Homo sapiens ARFGEF1 – Brefeldin A-inhibited guanine nucleotide-exchange protein 1 [Q9Y6D6] (entries 1 to 244 of 734)

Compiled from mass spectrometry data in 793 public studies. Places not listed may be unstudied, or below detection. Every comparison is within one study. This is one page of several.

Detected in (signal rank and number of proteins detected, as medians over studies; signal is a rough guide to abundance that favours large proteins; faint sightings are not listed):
  head and neck squamous cell carcinoma tumor: rank 150 of 9200 (1 study)
  patient-derived tumoroids: rank 250 of 6600 (1 study)
  NCI-H1568 cells: rank 340 of 7200 (1 study)
  D283 Med cells: rank 440 of 9600 (1 study)
  HCCLM3 cells: rank 340 of 5800 (1 study)
  ABC-1 cells: rank 260 of 3300 (1 study)
  renal proximal tubular epithelial cells (Homo sapiens with BK polyomavirus): rank 420 of 7500 (1 study)
  testis: rank 370 of 5700 (1 study)
  renal proximal tubular epithelial cells: rank 430 of 7500 (1 study)
  low-grade serous ovarian cancer cells: rank 310 of 3400 (1 study)
  pleura: rank 400 of 5500 (1 study)
  urothelial cells: rank 500 of 7500 (1 study)
  naive pluripotent stem cells: rank 380 of 4300 (1 study)
  lentoid bodies: rank 590 of 8700 (1 study)
  urothelial cells (Homo sapiens with BK polyomavirus): rank 560 of 7500 (1 study)
  KG-1 cells: rank 510 of 6000 (1 study)
  KBM-7 cells: rank 600 of 7500 (1 study)
  MRC-5 cells (Homo sapiens with Simian adenovirus Y25 with Severe acute respiratory syndrome coronavirus 2): rank 540 of 5900 (1 study)
  kidney tubular epithelial cells: rank 680 of 9200 (1 study)
  A549 cells (Homo sapiens with Simian adenovirus Y25 with Severe acute respiratory syndrome coronavirus 2): rank 600 of 6400 (1 study)
  NALM-6 cells: rank 710 of 8100 (1 study)
  JJN-3 cells: rank 740 of 8400 (1 study)
  LM2 cells: rank 710 of 7400 (1 study)
  THP-1 macrophages (Homo sapiens with Vaccinia virus): rank 750 of 7200 (1 study)
  NCI-H660 cells: rank 860 of 9500 (1 study)
  stratum corneum: rank 520 of 3500 (1 study)
  MEL202 R625G-DEG cells: rank 810 of 7900 (1 study)
  stem cell-derived cerebral organoids: rank 700 of 5600 (1 study)
  low-density neutrophils: rank 560 of 3200 (1 study)
  A549-hACE2 cells: rank 830 of 6700 (1 study)
  A549-hACE2 cells (Homo sapiens with Severe acute respiratory syndrome coronavirus 2): rank 840 of 6700 (1 study)
  UPMM2 cells: rank 560 of 3000 (1 study)
  ovarian clear cell carcinoma cells: rank 820 of 6100 (1 study)
  iPSC-derived neuronal cells: rank 920 of 7600 (1 study)
  TT cells: rank 960 of 8100 (1 study)
  COR-L24 cells: rank 990 of 8500 (1 study)
  RT-112 cells: rank 550 of 2600 (1 study)
  KG-1a cells: rank 850 of 6000 (1 study)
  RS4;11 cells: rank 840 of 5800 (1 study)
  HFFF-TERT fibroblasts (Homo sapiens with Human betaherpesvirus 5): rank 940 of 7000 (2 studies, 590 to 1300)
  fibroblasts (Homo sapiens with Murine respirovirus): rank 980 of 7300 (1 study)
  mesangial cells: rank 950 of 6800 (1 study)
  RC-K8 cells: rank 1000 of 7800 (1 study)
  embryonic stem cells: rank 990 of 7200 (5 studies, 360 to 2200)
  ME-1 cells: rank 880 of 5800 (1 study)
  iPSC-derived neural cells: rank 1100 of 8300 (1 study)
  OCI-Ly1 cells: rank 1100 of 7900 (1 study)
  UPMD2 cells: rank 680 of 3200 (1 study)
  K029A cells: rank 990 of 6600 (1 study)
  retinal pigment epithelium: rank 1000 of 7100 (1 study)
  organotypic epidermis: rank 1000 of 6700 (1 study)
  colon goblet cells: rank 1000 of 6800 (1 study)
  fibroblasts (Homo sapiens with human cytomegalovirus): rank 1000 of 6600 (1 study)
  embryoid bodies: rank 1100 of 7200 (1 study)
  HFFF2 cells (Homo sapiens with Human betaherpesvirus 5): rank 1100 of 6800 (1 study)
  SIG-M5 cells: rank 1000 of 5800 (1 study)
  PL-21 cells: rank 1000 of 5700 (1 study)
  ML-2 cells: rank 1000 of 5800 (1 study)
  UPMM3 cells: rank 750 of 3200 (1 study)
  OCI-AML5 cells: rank 1000 of 5900 (1 study)
  NCI-H929 cells: rank 1200 of 8500 (1 study)
  LNCaP AI cells: rank 1100 of 6700 (1 study)
  blood platelets: rank 770 of 3200 (3 studies, 290 to 1200)
  hepatic progenitor cells: rank 790 of 3400 (1 study)
  HFFF-TERT fibroblasts (Homo sapiens with human cytomegalovirus): rank 1000 of 5800 (1 study)
  TEX cells: rank 1100 of 6800 (1 study)
  low-grade serous ovarian carcinoma cell lines: rank 1000 of 5500 (1 study)
  HEL92.1.7 cells: rank 1100 of 5800 (1 study)
  SKM-1 cells: rank 1100 of 6000 (1 study)
  EOL-1 cells: rank 1100 of 5900 (1 study)
  thymus: rank 790 of 3100 (1 study)
  foreskin fibroblasts: rank 1200 of 7200 (1 study)
  iPS cells: rank 840 of 3400 (5 studies, 600 to 1800)
  iPSC-derived midbrain progenitor cells: rank 1200 of 6700 (1 study)
  SCaBER cells: rank 1100 of 5400 (1 study)
  NT2-D1 cells: rank 1000 of 4800 (1 study)
  BT-474 cells: rank 1100 of 5800 (4 studies, 110 to 1900)
  platelets: rank 900 of 3500 (5 studies, 790 to 1600)
  MDA-MB-468 cells: rank 1200 of 6700 (3 studies, 1000 to 2700)
  HL-60 cells: rank 1200 of 5500 (4 studies, 820 to 2400)
  SET-2 cells: rank 1200 of 5900 (1 study)
  Ewing sarcoma cells: rank 1300 of 7300 (1 study)
  OVCAR-8 cells: rank 1300 of 6300 (2 studies, 760 to 1800)
  MM6 cells: rank 1200 of 5900 (1 study)
  MCF7 and T47D cells: rank 1400 of 7400 (1 study)
  UT-7 cells: rank 1200 of 5900 (1 study)
  iPSC-derived astrocytes (Homo sapiens with JC polyomavirus): rank 1400 of 7600 (1 study)
  iPSC-derived retinal pigment epithelium: rank 1400 of 7600 (1 study)
  hepatocyte-like cells: rank 920 of 3300 (1 study)
  THP-1 cells (Homo sapiens with Semliki Forest virus): rank 1100 of 4900 (1 study)
  HFFF-TERT fibroblasts: rank 1400 of 6900 (2 studies, 1100 to 1600)
  cultured breast cell line: rank 1400 of 6900 (1 study)
  VCaP cells: rank 1400 of 7100 (1 study)
  HFFF2 cells: rank 1300 of 6700 (1 study)
  PLB-985 cells: rank 1300 of 5900 (1 study)
  Mono-Mac-6 cells: rank 1300 of 6000 (1 study)
  SD-1 cells: rank 1300 of 5700 (1 study)
  liver sinusoidal endothelial cells: rank 1400 of 6800 (1 study)
  placenta barrier model: rank 1400 of 7000 (1 study)
  A-498 cells: rank 1200 of 5300 (2 studies, 550 to 1900)
  trophectoderm-like cells: rank 1600 of 8600 (1 study)
  mesenchymal stem cells: rank 1400 of 6900 (2 studies, 770 to 2000)
  HFFF-TERT fibroblasts (Homo sapiens with Vaccinia virus): rank 1400 of 6900 (2 studies, 1200 to 1600)
  HFF-1 cells (Homo sapiens with Human betaherpesvirus 5): rank 1200 of 5100 (1 study)
  T47D cells: rank 1200 of 5200 (6 studies, 550 to 1600)
  tumor: rank 1400 of 6200 (1 study)
  Panc 10.05 cells: rank 1300 of 5500 (1 study)
  kidney cortex: rank 1400 of 6200 (1 study)
  OCI-AML2 cells: rank 1300 of 5200 (2 studies, 870 to 1700)
  LS180 cells: rank 1800 of 11000 (1 study)
  bone marrow mesenchymal stem cells: rank 1500 of 7100 (1 study)
  kidney organoids: rank 1100 of 3800 (2 studies, 940 to 1300)
  induced pluripotent stem cells: rank 1500 of 7300 (18 studies, middle half 980 to 2000)
  mammary xenograft tumor (Homo sapiens with Mus musculus): rank 1600 of 8100 (1 study)
  QH cells: rank 1100 of 3500 (1 study)
  BT-549 cells: rank 1500 of 7000 (3 studies, 630 to 1500)
  NB4 cells: rank 1400 of 6000 (1 study)
  MRC-5 cells: rank 1200 of 4700 (2 studies, 540 to 1900)
  SCC13 cells: rank 1200 of 4400 (1 study)
  GSC456 glioblastoma stem cells: rank 1500 of 7000 (1 study)
  H9 embryonic stem cells: rank 1200 of 4600 (1 study)
  kidney tubulointerstitium: rank 1500 of 6800 (1 study)
  OCI-AML3 cells: rank 1200 of 4300 (3 studies, 820 to 2800)
  HaCaT cells (Homo sapiens with Human alphaherpesvirus 1): rank 1400 of 5800 (1 study)
  MCF7-TR cells: rank 1000 of 3100 (1 study)
  SEM cells: rank 1700 of 8100 (1 study)
  UM-UC-3 cells: rank 1200 of 4100 (2 studies)
  BJ fibroblasts: rank 940 of 2500 (1 study)
  iPSC-derived neurons: rank 1600 of 6800 (6 studies, 780 to 2700)
  cultured cancer cells: rank 1700 of 8300 (1 study)
  osteoblasts: rank 1600 of 7100 (1 study)
  white matter: rank 1600 of 6900 (1 study)
  blood neutrophils: rank 1200 of 4000 (7 studies, 830 to 2200)
  lung: rank 1800 of 8800 (3 studies, 1400 to 3300)
  ovarian carcinoma: rank 1300 of 4400 (1 study)
  LX-2 cells: rank 1700 of 7300 (2 studies, 560 to 2800)
  dermal microvascular endothelial cells: rank 1600 of 6700 (2 studies, 1400 to 1900)
  bronchial epithelial cells (Homo sapiens with Severe acute respiratory syndrome coronavirus 2): rank 1400 of 5400 (1 study)
  endothelial cells: rank 1300 of 4300 (1 study)
  92-1 cells: rank 1100 of 2900 (1 study)
  giant cell tumor of bone cells: rank 1700 of 7000 (1 study)
  prefrontal cortex: rank 1900 of 8500 (1 study)
  sperm: rank 1400 of 5000 (4 studies, 860 to 3500)
  transplanted colon organoids: rank 1400 of 4700 (1 study)
  bronchial epithelial cells (Homo sapiens with Severe acute respiratory syndrome-related coronavirus): rank 1500 of 5400 (1 study)
  SK-N-BE(2) cells (Homo sapiens with Human alphaherpesvirus 3): rank 1500 of 5600 (1 study)
  Calu-3 cells (Homo sapiens with Severe acute respiratory syndrome coronavirus 2): rank 1800 of 7400 (4 studies, 430 to 2900)
  TIG-3 cells: rank 1700 of 6700 (1 study)
  ileum: rank 1200 of 3500 (1 study)
  Kasumi-1 cells: rank 1500 of 5200 (2 studies, 1400 to 1600)
  bronchial epithelial cells: rank 1500 of 5500 (1 study)
  colorectal cancer organoids: rank 1600 of 6200 (3 studies, 1400 to 2000)
  fibroblasts (Homo sapiens with Human betaherpesvirus 5): rank 1700 of 6900 (1 study)
  CD34+ hematopoietic stem/progenitor cells: rank 1800 of 7000 (1 study)
  cancer-associated fibroblasts: rank 1700 of 6700 (2 studies, 1600 to 1900)
  MDA-MB-231-LM2 cells: rank 1600 of 5600 (1 study)
  MM.1S cells: rank 1800 of 6900 (4 studies, 800 to 3000)
  pancreatic stroma: rank 1600 of 5300 (1 study)
  memory T cells: rank 1600 of 5500 (1 study)
  MOLM-13 cells: rank 1600 of 5800 (3 studies, 760 to 2400)
  A549 cells (Homo sapiens with Influenza B virus): rank 1600 of 5300 (1 study)
  pancreatic tumor: rank 2000 of 8200 (2 studies, 1200 to 2700)
  T2 cells: rank 1500 of 4700 (1 study)
  blastocyst: rank 1700 of 5800 (1 study)
  midbrain organoids: rank 1700 of 6300 (1 study)
  KCNR cells: rank 2100 of 8700 (1 study)
  induced neurons: rank 1800 of 6700 (4 studies, 1100 to 2200)
  SU.86.86 cells: rank 2000 of 7900 (1 study)
  colon organoids: rank 1300 of 3300 (3 studies, 660 to 1700)
  HT-29 cells: rank 1900 of 6800 (5 studies, 1100 to 2100)
  ChiPS4 cells: rank 1400 of 3900 (1 study)
  hTERT RPE-1 cells: rank 1900 of 7100 (3 studies, 1300 to 3600)
  A549 cells (Homo sapiens with Influenza A virus): rank 2100 of 8600 (3 studies, 1600 to 2800)
  RKO cells: rank 1800 of 6500 (6 studies, 1200 to 2600)
  breast tumor: rank 1500 of 4600 (5 studies, 1000 to 3100)
  NCI-H292 cells: rank 1800 of 6000 (1 study)
  mammary epithelial and breast cancer cell lines: rank 1500 of 4300 (1 study)
  Jurkat cells: rank 1900 of 6800 (11 studies, middle half 1700 to 2700)
  PNT1A cells: rank 1700 of 5300 (1 study)
  Ishikawa cells: rank 1700 of 5400 (2 studies, 1100 to 2200)
  naive T cells: rank 1700 of 5400 (1 study)
  peripheral blood mononuclear cells: rank 1800 of 6100 (4 studies, 840 to 3100)
  NUGC cells: rank 1100 of 2200 (1 study)
  HFF-1 cells: rank 2000 of 7200 (2 studies, 1400 to 2600)
  ARPE-19 cells: rank 1900 of 6600 (2 studies, 930 to 2900)
  H441 cells: rank 2100 of 7700 (2 studies, 1800 to 2300)
  Hs 578T cells: rank 1800 of 5600 (2 studies, 1400 to 2100)
  neutrophils: rank 1300 of 2900 (5 studies, 850 to 2500)
  2102Ep cells: rank 1300 of 3200 (1 study)
  Mast97 cells: rank 2200 of 8700 (1 study)
  fibroblasts: rank 2000 of 7000 (4 studies, 1000 to 4300)
  osteosarcoma cells: rank 2000 of 7100 (1 study)
  BT-20 cells: rank 2200 of 8100 (1 study)
  MAST109 cells: rank 2300 of 8700 (1 study)
  pluripotent stem cells: rank 1800 of 5600 (1 study)
  cortical organoids: rank 1800 of 5400 (2 studies, 1700 to 1900)
  N/TERT keratinocytes: rank 1700 of 4700 (1 study)
  podocytes: rank 1300 of 2700 (2 studies, 1100 to 1400)
  1BR3-hTERT cells: rank 2100 of 7400 (1 study)
  DKFZ-BT40 cells: rank 1800 of 5600 (1 study)
  MKL-1 cells (Homo sapiens with Merkel cell polyomavirus): rank 1500 of 3900 (1 study)
  differentiated neural progenitor cells: rank 1900 of 5900 (1 study)
  Merkel cell carcinoma xenograft tumor (Homo sapiens with Mus musculus): rank 2600 of 11000 (1 study)
  iPSC-derived cortical neurons: rank 1900 of 5500 (2 studies, 760 to 2900)
  H292 cells: rank 1000 of 1700 (1 study)
  lymphoma cell lines: rank 2400 of 9100 (1 study)
  MOLT-4 cells: rank 1900 of 5600 (2 studies, 1600 to 2200)
  skin mast cells: rank 1400 of 2900 (1 study)
  GAMG cells: rank 2100 of 7000 (2 studies, 1800 to 2500)
  colon mucosa: rank 1700 of 4600 (2 studies, 1600 to 1900)
  pancreatic ductal adenocarcinoma xenograft (Homo sapiens with Mus musculus): rank 1400 of 2800 (1 study)
  NB1 cells: rank 2400 of 8300 (2 studies, 2200 to 2500)
  PC-3 cells: rank 2000 of 5800 (10 studies, middle half 1500 to 2300)
  CD4+CCR6+ T cells: rank 1800 of 5000 (1 study)
  T24 cells: rank 2000 of 5700 (3 studies, 640 to 2100)
  THP-1 macrophages: rank 1900 of 5500 (7 studies, 730 to 3700)
  iPSC-derived cardiac cells: rank 2200 of 6800 (1 study)
  adipose tissue mast cells: rank 1400 of 3000 (1 study)
  metastatic pancreatic ductal adenocarcinoma tumor: rank 2200 of 7000 (1 study)
  1321N1 cells: rank 2800 of 11000 (1 study)
  RMG-1 cells: rank 1300 of 2500 (1 study)
  THP-1 cells: rank 2100 of 5900 (10 studies, middle half 1300 to 3300)
  Tig120 fibroblasts: rank 1600 of 3500 (1 study)
  Patu-T cells: rank 1400 of 2800 (1 study)
  H1299 cells: rank 2300 of 7300 (3 studies, 2300 to 2500)
  dermal lymphatic endothelial cells: rank 1800 of 4600 (1 study)
  PeTa cells: rank 1700 of 3700 (1 study)
  monocyte-derived macrophages: rank 2100 of 5800 (5 studies, 1500 to 3800)
  nasal epithelium ALI culture: rank 1800 of 4300 (1 study)
  pancreatic neuroendocrine neoplasm: rank 2300 of 7000 (1 study)
  iPSC-derived microglia: rank 2300 of 6700 (2 studies, 1900 to 2600)
  KYSE-270 cells: rank 2500 of 8300 (1 study)
  synovial membrane: rank 2300 of 7000 (1 study)
  AsPC-1 cells: rank 2300 of 6700 (1 study)
  HBEC3-KT cells: rank 1900 of 4600 (1 study)
  U937 cells: rank 2100 of 5800 (5 studies, 600 to 2500)
  Caco-2 cells (Homo sapiens with Severe acute respiratory syndrome coronavirus 2): rank 2200 of 6300 (2 studies, 1600 to 2800)
  nasal epithelium ALI culture (Homo sapiens with Severe acute respiratory syndrome coronavirus 2): rank 1800 of 4300 (1 study)
  germinal vesicle oocytes: rank 2200 of 6000 (1 study)
  BJ-5ta cells: rank 2300 of 6400 (1 study)
  hepatic stellate cells: rank 2300 of 6400 (1 study)
  LNCaP cells: rank 2200 of 6100 (6 studies, 1200 to 3200)
  craniopharyngioma: rank 2100 of 5300 (1 study)
  gastric cancer cell lines: rank 2500 of 7500 (1 study)